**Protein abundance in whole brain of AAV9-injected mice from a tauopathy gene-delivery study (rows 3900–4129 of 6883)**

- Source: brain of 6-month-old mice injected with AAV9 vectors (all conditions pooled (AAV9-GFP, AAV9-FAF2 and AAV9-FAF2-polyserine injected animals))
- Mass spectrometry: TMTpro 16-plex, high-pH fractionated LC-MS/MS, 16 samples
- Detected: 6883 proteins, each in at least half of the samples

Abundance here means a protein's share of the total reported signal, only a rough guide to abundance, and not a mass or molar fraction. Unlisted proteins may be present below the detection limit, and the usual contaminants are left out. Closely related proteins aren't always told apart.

| Rank | Gene | Amount (ppm) |
| --- | --- | --- |
| 3900 | Cstb | 40 |
| 3901 | Eif3g | 40 |
| 3902 | Spag7 | 40 |
| 3903 | Sephs2 | 40 |
| 3904 | Ttc19 | 40 |
| 3905 | Dnajc10 | 40 |
| 3906 | Abcb10 | 40 |
| 3907 | Atg4b | 40 |
| 3908 | Paox | 40 |
| 3909 | Ube4b | 40 |
| 3910 | Vkorc1l1 | 40 |
| 3911 | Ccdc90b | 40 |
| 3912 | Tbc1d17 | 40 |
| 3913 | Cep97 | 40 |
| 3914 | Ramac | 40 |
| 3915 | Scfd2 | 40 |
| 3916 | Gigyf2 | 40 |
| 3917 | Prrc2b | 40 |
| 3918 | Chn1 | 40 |
| 3919 | Cbx1 | 40 |
| 3920 | Ighg2b | 40 |
| 3921 | Klhl22 | 40 |
| 3922 | Sec11c | 40 |
| 3923 | Wdr26 | 40 |
| 3924 | Mrps26 | 40 |
| 3925 | Poldip3 | 40 |
| 3926 | Stk4 | 40 |
| 3927 | Pqbp1 | 40 |
| 3928 | Fdx2 | 40 |
| 3929 | Mlst8 | 40 |
| 3930 | Slc25a13 | 40 |
| 3931 | Tenm3 | 40 |
| 3932 | Tcaf1 | 40 |
| 3933 | Ssr1 | 40 |
| 3934 | Nup214 | 39 |
| 3935 | Bicd2 | 39 |
| 3936 | Pi4kb | 39 |
| 3937 | Cpne9 | 39 |
| 3938 | Cnst | 39 |
| 3939 | Dnajb11 | 39 |
| 3940 | Fbxo7 | 39 |
| 3941 | 2310061I04Rik | 39 |
| 3942 | Polr2c | 39 |
| 3943 | Pomgnt2 | 39 |
| 3944 | Gnai3 | 39 |
| 3945 | Pym1 | 39 |
| 3946 | Klc4 | 39 |
| 3947 | Prpf40b | 39 |
| 3948 | Mtnd4 | 39 |
| 3949 | Tpbg | 39 |
| 3950 | Myadm | 39 |
| 3951 | Wdr41 | 39 |
| 3952 | Nhsl2 | 39 |
| 3953 | Tk2 | 39 |
| 3954 | Terf2ip | 39 |
| 3955 | Tbrg4 | 39 |
| 3956 | Ssu72 | 39 |
| 3957 | Ptk7 | 39 |
| 3958 | Fuom | 39 |
| 3959 | Nup160 | 39 |
| 3960 | Atg9a | 39 |
| 3961 | Znf385a | 39 |
| 3962 | Dguok | 39 |
| 3963 | Yes1 | 39 |
| 3964 | Cfdp1 | 39 |
| 3965 | Swap70 | 39 |
| 3966 | Sipa1l3 | 39 |
| 3967 | Ifit3 | 39 |
| 3968 | Rnf20 | 39 |
| 3969 | Mindy2 | 39 |
| 3970 | Rps27l/Rps27 | 39 |
| 3971 | Fau | 39 |
| 3972 | Ncbp2 | 39 |
| 3973 | Grm4 | 39 |
| 3974 | Vldlr | 39 |
| 3975 | Nup188 | 39 |
| 3976 | Adck1 | 39 |
| 3977 | Pard3 | 38 |
| 3978 | Elac2 | 38 |
| 3979 | Cpsf7 | 38 |
| 3980 | Thumpd3 | 38 |
| 3981 | Dcxr | 38 |
| 3982 | Cstf1 | 38 |
| 3983 | Ark2n | 38 |
| 3984 | Gtf3c1 | 38 |
| 3985 | Apoc1 | 38 |
| 3986 | Ethe1 | 38 |
| 3987 | Gmppa | 38 |
| 3988 | Phf14 | 38 |
| 3989 | Tm9sf2 | 38 |
| 3990 | Sec14l1 | 38 |
| 3991 | Scrg1 | 38 |
| 3992 | Dhfr | 38 |
| 3993 | Tenm1 | 38 |
| 3994 | Tac1 | 38 |
| 3995 | Kpna1 | 38 |
| 3996 | Dnajb5 | 38 |
| 3997 | Ppp1r1a | 38 |
| 3998 | Cnot9 | 38 |
| 3999 | Sec61a1 | 38 |
| 4000 | Pkn2 | 38 |
| 4001 | Usp19 | 38 |
| 4002 | Aqp1 | 38 |
| 4003 | Ugt8 | 38 |
| 4004 | Eps8l2 | 38 |
| 4005 | Kif3c | 38 |
| 4006 | Eif3k | 38 |
| 4007 | Pld1 | 38 |
| 4008 | Agps | 38 |
| 4009 | Dnajc24 | 38 |
| 4010 | F2 | 38 |
| 4011 | Tm7sf2 | 38 |
| 4012 | Tcp11l1 | 38 |
| 4013 | Marchf5 | 38 |
| 4014 | Ubac1 | 38 |
| 4015 | Tomm22 | 38 |
| 4016 | Sh2b1 | 38 |
| 4017 | Sytl2 | 38 |
| 4018 | Gcat | 38 |
| 4019 | Ipo11 | 37 |
| 4020 | Grid2ip | 37 |
| 4021 | Dock5 | 37 |
| 4022 | Coq8a | 37 |
| 4023 | Kank2 | 37 |
| 4024 | Prr36 | 37 |
| 4025 | Nek7 | 37 |
| 4026 | Paip2b | 37 |
| 4027 | Myo1e | 37 |
| 4028 | Chdh | 37 |
| 4029 | Nfib | 37 |
| 4030 | Dcakd | 37 |
| 4031 | Cntn6 | 37 |
| 4032 | Apip | 37 |
| 4033 | Fam98a | 37 |
| 4034 | Plrg1 | 37 |
| 4035 | Stum | 37 |
| 4036 | Txndc12 | 37 |
| 4037 | Vav3 | 37 |
| 4038 | Smyd3 | 37 |
| 4039 | Fam210b | 37 |
| 4040 | Gfra1 | 37 |
| 4041 | Slc25a16 | 37 |
| 4042 | Pla2g7 | 37 |
| 4043 | Ksr2 | 37 |
| 4044 | Cr1l | 37 |
| 4045 | Ppih | 37 |
| 4046 | Slirp | 37 |
| 4047 | Mpv17l | 37 |
| 4048 | Poldip2 | 37 |
| 4049 | F13a1 | 37 |
| 4050 | Pde6d | 37 |
| 4051 | Sun2 | 37 |
| 4052 | Lpcat4 | 37 |
| 4053 | Atp6v1g1 | 37 |
| 4054 | Atrn | 37 |
| 4055 | Glipr2 | 37 |
| 4056 | Ubl5 | 37 |
| 4057 | Plbd2 | 36 |
| 4058 | Lsm4 | 36 |
| 4059 | S100a16 | 36 |
| 4060 | Cops7b | 36 |
| 4061 | Arpp19 | 36 |
| 4062 | Osgep | 36 |
| 4063 | Lrrc49 | 36 |
| 4064 | Msh6 | 36 |
| 4065 | Xrcc1 | 36 |
| 4066 | Abcc1 | 36 |
| 4067 | Smpd2 | 36 |
| 4068 | Penk | 36 |
| 4069 | Cobll1 | 36 |
| 4070 | H2-D1 | 36 |
| 4071 | Sco1 | 36 |
| 4072 | Iah1 | 36 |
| 4073 | Nkiras1 | 36 |
| 4074 | Fbll1 | 36 |
| 4075 | Tbl2 | 36 |
| 4076 | Pld2 | 36 |
| 4077 | Gopc | 36 |
| 4078 | Ppp1r10 | 36 |
| 4079 | Arap2 | 36 |
| 4080 | Thoc3 | 36 |
| 4081 | Rtn4ip1 | 36 |
| 4082 | Smad4 | 36 |
| 4083 | Myh1 | 36 |
| 4084 | Wdr70 | 36 |
| 4085 | Snapin | 36 |
| 4086 | Ankle2 | 36 |
| 4087 | Gns | 36 |
| 4088 | Polr2g | 36 |
| 4089 | Hmgb3 | 36 |
| 4090 | Dennd11 | 36 |
| 4091 | Mrpl23 | 36 |
| 4092 | Pde8a | 36 |
| 4093 | Tapt1 | 36 |
| 4094 | Stau1 | 36 |
| 4095 | Dixdc1 | 35 |
| 4096 | Ralyl | 35 |
| 4097 | Dffa | 35 |
| 4098 | Faim | 35 |
| 4099 | Ttc9b | 35 |
| 4100 | Fam151b | 35 |
| 4101 | Hsbp1 | 35 |
| 4102 | S100a6 | 35 |
| 4103 | Msh2 | 35 |
| 4104 | Gstt3 | 35 |
| 4105 | Gm49510 | 35 |
| 4106 | Tdrp | 35 |
| 4107 | Seh1l | 35 |
| 4108 | Ube3b | 35 |
| 4109 | Inpp5b | 35 |
| 4110 | Ssbp1 | 35 |
| 4111 | Npepl1 | 35 |
| 4112 | S100b | 35 |
| 4113 | Plaat3 | 35 |
| 4114 | Cdk16 | 35 |
| 4115 | Osbp2 | 35 |
| 4116 | Gar1 | 35 |
| 4117 | Nt5e | 35 |
| 4118 | Rassf2 | 35 |
| 4119 | Abca1 | 35 |
| 4120 | Dzip3 | 35 |
| 4121 | Mtr | 35 |
| 4122 | Acsl5 | 35 |
| 4123 | Arhgef26 | 35 |
| 4124 | Timm8b | 35 |
| 4125 | Fcho2 | 35 |
| 4126 | Nell2 | 35 |
| 4127 | Lrrc8c | 35 |
| 4128 | Clvs2 | 35 |
| 4129 | Cux1 | 35 |